## Bos taurus MRPL24 (Large ribosomal subunit protein uL24m)

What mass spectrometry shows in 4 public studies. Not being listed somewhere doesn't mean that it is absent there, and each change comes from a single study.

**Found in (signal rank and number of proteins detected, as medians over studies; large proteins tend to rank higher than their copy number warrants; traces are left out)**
- granulosa cells | #1900 of 4100 (1 study)
- kidney | #2500 of 5200 (1 study)
- myoblasts | #2700 of 4800 (1 study)

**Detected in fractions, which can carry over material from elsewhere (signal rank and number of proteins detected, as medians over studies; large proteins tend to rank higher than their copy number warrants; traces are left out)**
- heart, mitochondria | #450 of 3500 (1 study)